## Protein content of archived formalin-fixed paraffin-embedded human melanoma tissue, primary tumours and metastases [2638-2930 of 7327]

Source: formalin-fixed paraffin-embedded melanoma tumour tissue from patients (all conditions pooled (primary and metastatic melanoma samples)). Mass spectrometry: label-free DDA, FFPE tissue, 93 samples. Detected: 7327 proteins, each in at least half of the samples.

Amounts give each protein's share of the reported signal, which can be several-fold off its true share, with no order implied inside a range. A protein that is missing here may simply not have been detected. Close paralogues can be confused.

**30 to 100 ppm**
Mth938 domain-containing protein (AAMDC); Mitochondrial potassium channel ATP-binding subunit (ABCB8); Active breakpoint cluster region-related protein (ABR); Isobutyryl-CoA dehydrogenase, mitochondrial (ACAD8); Arf-GAP with coiled-coil, ANK repeat and PH domain-containing protein 1 (ACAP1); Arf-GAP with coiled-coil, ANK repeat and PH domain-containing protein 2 (ACAP2); Golgi resident protein GCP60 (ACBD3); Alpha-actinin-2 (ACTN2); Adenosine deaminase 2 (ADA2); Kynurenine formamidase (AFMID); A-kinase anchor protein 1, mitochondrial (AKAP1); Polyunsaturated fatty acid lipoxygenase ALOX15B (ALOX15B); Methylthioribulose-1-phosphate dehydratase (APIP); ADP-ribosylation factor 5 (ARF5); ADP-ribosylation factor 6 (ARF6); Brefeldin A-inhibited guanine nucleotide-exchange protein 1 (ARFGEF1); Arfaptin-1 (ARFIP1); Rho GTPase-activating protein 18 (ARHGAP18); ADP-ribosylation factor-like protein 1 (ARL1); ADP-ribosylation factor-like protein 2 (ARL2); Actin-related protein 2/3 complex subunit 5-like protein (ARPC5L); cAMP-regulated phosphoprotein 19 (ARPP19); Beta-arrestin-1 (ARRB1); Probable bifunctional dTTP/UTP pyrophosphatase/methyltransferase protein (ASMTL); Ubiquitin-like-conjugating enzyme ATG3 (ATG3); Sodium/potassium-transporting ATPase subunit alpha-2 (ATP1A2); Renin receptor (ATP6AP2).
Phospholipid-transporting ATPase IA (ATP8A1); D-beta-hydroxybutyrate dehydrogenase, mitochondrial (BDH1); Dual E2 ubiquitin-conjugating enzyme/E3 ubiquitin-protein ligase BIRC6 (BIRC6); Biogenesis of lysosome-related organelles complex 1 subunit 5 (BLOC1S5); Ribosome biogenesis protein BOP1 (BOP1); Bromodomain-containing protein 4 (BRD4); Ester hydrolase C11orf54 (C11orf54); Protein Njmu-R1 (C17orf75); Complement C1s subcomponent (C1S); Complement component C6 (C6); Complement component C8 gamma chain (C8G); Calpain small subunit 2 (CAPNS2); Probable cysteine--tRNA ligase, mitochondrial (CARS2); Caspase-8 (CASP8); Coiled-coil domain-containing protein 120 (CCDC120); Coiled-coil domain-containing protein 7 (CCDC7); Copper chaperone for superoxide dismutase (CCS); ADP-ribosyl cyclase/cyclic ADP-ribose hydrolase 1 (CD38); Cell division cycle protein 23 homolog (CDC23); Protein CDV3 homolog (CDV3); Centrosomal protein of 85 kDa (CEP85); Complement factor D (CFD); Chondroadherin (CHAD); Chromosome alignment-maintaining phosphoprotein 1 (CHAMP1); Carbohydrate sulfotransferase 9 (CHST9); Protein CIP2A (CIP2A); CLIP-associating protein 2 (CLASP2).
ATP-dependent Clp protease proteolytic subunit, mitochondrial (CLPP); Clustered mitochondria protein homolog (CLUH); Collagen alpha-3(IV) chain (COL4A3); COP9 signalosome complex subunit 5 (COPS5); Coronin-2B (CORO2B); Cleavage and polyadenylation specificity factor subunit 6 (CPSF6); Cyclic AMP-responsive element-binding protein 1 (CREB1); C-terminal-binding protein 2 (CTBP2); Cullin-4A (CUL4A); Dolichyl-diphosphooligosaccharide--protein glycosyltransferase subunit DAD1 (DAD1); Dermcidin (DCD); Probable ATP-dependent RNA helicase DDX47 (DDX47); DENN domain-containing protein 10 (DENND10); Density-regulated protein (DENR); DNA fragmentation factor subunit alpha (DFFA); Dihydroorotate dehydrogenase (quinone), mitochondrial (DHODH); Protein diaphanous homolog 2 (DIAPH2); Dedicator of cytokinesis protein 4 (DOCK4); Docking protein 2 (DOK2); UDP-N-acetylglucosamine--dolichyl-phosphate N-acetylglucosaminephosphotransferase (DPAGT1); Diphthine methyltransferase (DPH7); E3 ubiquitin-protein ligase DTX3L (DTX3L); Dual specificity protein phosphatase 3 (DUSP3); Cytoplasmic dynein 1 light intermediate chain 2 (DYNC1LI2); Egl nine homolog 1 (EGLN1); Eukaryotic translation initiation factor 3 subunit J (EIF3J); Elongator complex protein 1 (ELP1).
Transcription and mRNA export factor ENY2 (ENY2); Epidermal growth factor receptor kinase substrate 8-like protein 1 (EPS8L1); Erbin (ERBIN); Endoplasmic reticulum-Golgi intermediate compartment protein 1 (ERGIC1); Electron transfer flavoprotein-ubiquinone oxidoreductase, mitochondrial (ETFDH); Junctional adhesion molecule A (F11R); Protein FAM91A1 (FAM91A1); IgGFc-binding protein (FCGBP); Peptidyl-prolyl cis-trans isomerase FKBP11 (FKBP11); FUN14 domain-containing protein 2 (FUNDC2); Grancalcin (GCA); Glutamate--cysteine ligase catalytic subunit (GCLC); GDP-L-fucose synthase (GFUS); GRB10-interacting GYF protein 2 (GIGYF2); ARF GTPase-activating protein GIT1 (GIT1); Beta-galactosidase (GLB1); Cytokine-like nuclear factor N-PAC (GLYR1); Guanine nucleotide-binding protein subunit alpha-11 (GNA11); Guanine nucleotide-binding protein G(I)/G(S)/G(O) subunit gamma-7 (GNG7); Golgi reassembly-stacking protein 2 (GORASP2); COP9 signalosome complex subunit 1 (GPS1); General transcription factor 3C polypeptide 4 (GTF3C4); Glycogenin-1 (GYG1); Glycogen [starch] synthase, muscle (GYS1); Histone H1.3 (H1-3); Histone H2A type 3 (H2AC25); Histone H2B type 2-F (H2BC18).
Histone deacetylase 1 (HDAC1); Haloacid dehalogenase-like hydrolase domain-containing protein 3 (HDHD3); Hypoxanthine-guanine phosphoribosyltransferase (HPRT1); Interferon-induced transmembrane protein 1 (IFITM1); Immunoglobulin heavy variable 2-5 (IGHV2-5); Immunoglobulin heavy variable 3-21 (IGHV3-21); Immunoglobulin heavy variable 3-72 (IGHV3-72); Probable non-functional immunoglobulin kappa variable 3-7 (IGKV3-7); Immunoglobulin lambda variable 1-40 (IGLV1-40); Immunoglobulin superfamily member 8 (IGSF8); Protein Red (IK); Inosine-5'-monophosphate dehydrogenase 1 (IMPDH1); Phosphatidylinositide phosphatase SAC2 (INPP5F); Integrator complex subunit 1 (INTS1); Interferon regulatory factor 9 (IRF9); Integrin beta-3 (ITGB3); Intersectin-2 (ITSN2); Katanin p60 ATPase-containing subunit A1 (KATNA1); Kinesin-like protein KIF13B (KIF13B); Keratin, type II cuticular Hb4 (KRT84); Kynurenine--oxoglutarate transaminase 3 (KYAT3); La-related protein 7 (LARP7); Galectin-9 (LGALS9); Phospholysine phosphohistidine inorganic pyrophosphate phosphatase (LHPP); Leiomodin-1 (LMOD1); Leucyl-cystinyl aminopeptidase (LNPEP); Latent-transforming growth factor beta-binding protein 4 (LTBP4).
Lysophospholipase-like protein 1 (LYPLAL1); Leucine zipper putative tumor suppressor 1 (LZTS1); Core histone macro-H2A.2 (MACROH2A2); Mitotic spindle assembly checkpoint protein MAD1 (MAD1L1); Transcription factor MafG (MAFG); Dolichyl-diphosphooligosaccharide--protein glycosyltransferase subunit MAGT1 (MAGT1); Mitogen-activated protein kinase kinase kinase 13 (MAP3K13); Ensconsin (MAP7); MAP kinase-activated protein kinase 2 (MAPKAPK2); Methionine--tRNA ligase, mitochondrial (MARS2); Matrilin-2 (MATN2); Histidine protein methyltransferase 1 homolog (METTL18); Methylated-DNA--protein-cysteine methyltransferase (MGMT); Microphthalmia-associated transcription factor (MITF); Protein MIX23 (MIX23); MORC family CW-type zinc finger protein 3 (MORC3); C-type mannose receptor 2 (MRC2); Large ribosomal subunit protein uL13m (MRPL13); Large ribosomal subunit protein uL24m (MRPL24); Large ribosomal subunit protein mL38 (MRPL38); Large ribosomal subunit protein mL43 (MRPL43); Large ribosomal subunit protein mL46 (MRPL46); Small ribosomal subunit protein mS23 (MRPS23); Small ribosomal subunit protein uS9m (MRPS9); mRNA turnover protein 4 homolog (MRTO4); DNA mismatch repair protein Msh6 (MSH6); Poly(A) RNA polymerase, mitochondrial (MTPAP).
Myotrophin (MTPN); Diphosphomevalonate decarboxylase (MVD); Interferon-induced GTP-binding protein Mx2 (MX2); Myosin light chain 1/3, skeletal muscle isoform (MYL1); Alpha-N-acetylglucosaminidase (NAGLU); Asparaginyl-tRNA synthetase (NARS2); Nuclear cap-binding protein subunit 1 (NCBP1); NADH dehydrogenase [ubiquinone] 1 alpha subcomplex assembly factor 4 (NDUFAF4); NADH dehydrogenase [ubiquinone] 1 beta subcomplex subunit 10 (NDUFB10); NADH dehydrogenase [ubiquinone] iron-sulfur protein 5 (NDUFS5); Nuclear factor 1 C-type (NFIC); NACHT, LRR and PYD domains-containing protein 4 (NLRP4); Nucleoside diphosphate kinase A (NME1); RNA-binding protein NOB1 (NOB1); Nucleolar complex protein 2 homolog (NOC2L); N-acetylneuraminate lyase (NPL); Nardilysin (NRDC); Nuclear pore complex protein Nup85 (NUP85); Protein O-GlcNAcase (OGA); Olfactomedin-4 (OLFM4); Alpha-1-acid glycoprotein 2 (ORM2); Oxysterol-binding protein-related protein 8 (OSBPL8); Proteasomal ATPase-associated factor 1 (PAAF1); Platelet-activating factor acetylhydrolase IB subunit alpha2 (PAFAH1B2); Paralemmin-1 (PALM); Protein mono-ADP-ribosyltransferase PARP10 (PARP10); Poly [ADP-ribose] polymerase 2 (PARP2).
Protein polybromo-1 (PBRM1); Propionyl-CoA carboxylase beta chain, mitochondrial (PCCB); 28 kDa heat- and acid-stable phosphoprotein (PDAP1); Platelet-derived growth factor receptor beta (PDGFRB); Proline-, glutamic acid- and leucine-rich protein 1 (PELP1); Phosphatidylinositol 5-phosphate 4-kinase type-2 alpha (PIP4K2A); Phosphatidylinositol transfer protein alpha isoform (PITPNA); Serine/threonine-protein kinase N2 (PKN2); Pleckstrin (PLEK); Plexin-C1 (PLXNC1); Serum paraoxonase/arylesterase 1 (PON1); Peptidyl-prolyl cis-trans isomerase F, mitochondrial (PPIF); Peptidyl-prolyl cis-trans isomerase H (PPIH); Peptidyl-prolyl cis-trans isomerase-like 3 (PPIL3); Protoporphyrinogen oxidase (PPOX); Serine/threonine-protein phosphatase PP1-beta catalytic subunit (PPP1CB); Protein phosphatase 1 regulatory subunit 21 (PPP1R21); Neurabin-2 (PPP1R9B); Serine/threonine-protein phosphatase 5 (PPP5C); 5'-AMP-activated protein kinase catalytic subunit alpha-1 (PRKAA1); Interferon-inducible double-stranded RNA-dependent protein kinase activator A (PRKRA); Proteasome subunit beta type-6 (PSMB6); 26S proteasome non-ATPase regulatory subunit 4 (PSMD4); N-acetyltaurine hydrolase (PTER); Parathymosin (PTMS); Transcriptional regulator protein Pur-beta (PURB); Rab11 family-interacting protein 1 (RAB11FIP1).
Ras-related protein Rab-12 (RAB12); Ras-related protein Rab-22A (RAB22A); Ras-related protein Rab-35 (RAB35); Ras-related protein Rab-8A (RAB8A); Rab GTPase-binding effector protein 2 (RABEP2); Double-strand-break repair protein rad21 homolog (RAD21); Ankycorbin (RAI14); Ras-related protein Ral-B (RALB); Ribonucleoprotein PTB-binding 1 (RAVER1); Retinoblastoma-binding protein 5 (RBBP5); RNA-binding protein 15 (RBM15); Splicing factor 45 (RBM17); RNA-binding motif, single-stranded-interacting protein 1 (RBMS1); RNA binding motif protein, X-linked-like-1 (RBMXL1); Retinol dehydrogenase 11 (RDH11); Mitochondrial Rho GTPase 1 (RHOT1); Regulator of microtubule dynamics protein 2 (RMDN2); E3 ubiquitin-protein ligase BRE1A (RNF20); Replication protein A 32 kDa subunit (RPA2); Ras-related GTP-binding protein C (RRAGC); Ribosomal RNA processing protein 1 homolog A (RRP1); RUS family member 1 (RUSF1); Secretory carrier-associated membrane protein 2 (SCAMP2); Protein SEC13 homolog (SEC13); Protein transport protein Sec23B (SEC23B); Protein transport protein Sec24D (SEC24D); Semaphorin-4C (SEMA4C).
Serpin B12 (SERPINB12); Serpin B4 (SERPINB4); Splicing factor 3B subunit 6 (SF3B6); Endophilin-B2 (SH3GLB2); Sex hormone-binding globulin (SHBG); NAD-dependent protein deacetylase sirtuin-2 (SIRT2); S-phase kinase-associated protein 1 (SKP1); Solute carrier family 12 member 2 (SLC12A2); Long-chain fatty acid transport protein 5 (SLC27A5); Solute carrier family 2, facilitated glucose transporter member 1 (SLC2A1); U5 small nuclear ribonucleoprotein 40 kDa protein (SNRNP40); Small nuclear ribonucleoprotein E (SNRPE); Beta-1-syntrophin (SNTB1); SNW domain-containing protein 1 (SNW1); SPATS2-like protein (SPATS2L); Cornifin-B (SPRR1B); Signal recognition particle 9 kDa protein (SRP9); Serine/threonine-protein kinase 24 (STK24); Syntaxin-8 (STX8); SURP and G-patch domain-containing protein 2 (SUGP2); Protein SGT1 homolog (SUGT1); Transcription elongation factor SPT6 (SUPT6H); Surfeit locus protein 4 (SURF4); Protein TASOR (TASOR); TBC1 domain family member 10B (TBC1D10B); TBC1 domain family member 2B (TBC1D2B); V-type proton ATPase 116 kDa subunit a 3 (TCIRG1).
THO complex subunit 2 (THOC2); Metalloproteinase inhibitor 3 (TIMP3); Transmembrane 9 superfamily member 4 (TM9SF4); Transmembrane protein 104 (TMEM104); Thiopurine S-methyltransferase (TPMT); E3 ubiquitin-protein ligase TRIP12 (TRIP12); Multifunctional methyltransferase subunit TRM112-like protein (TRMT112); Thiosulfate sulfurtransferase (TST); Ubiquitin-ribosomal protein eL40 fusion protein (UBA52); Ubiquitin conjugation factor E4 A (UBE4A); Protein unc-13 homolog D (UNC13D); Uroporphyrinogen decarboxylase (UROD); Vacuolar protein sorting-associated protein 29 (VPS29); VPS35 endosomal protein-sorting factor-like (VPS35L); Vacuolar protein-sorting-associated protein 36 (VPS36); Vacuolar protein sorting-associated protein 52 homolog (VPS52); Tryptophan--tRNA ligase, mitochondrial (WARS2); Actin nucleation-promoting factor WAS (WAS); Actin nucleation-promoting factor WASL (WASL); WD repeat-containing protein 18 (WDR18); YTH domain-containing family protein 3 (YTHDF3); Zinc finger CCCH domain-containing protein 15 (ZC3H15); Zinc finger protein 148 (ZNF148).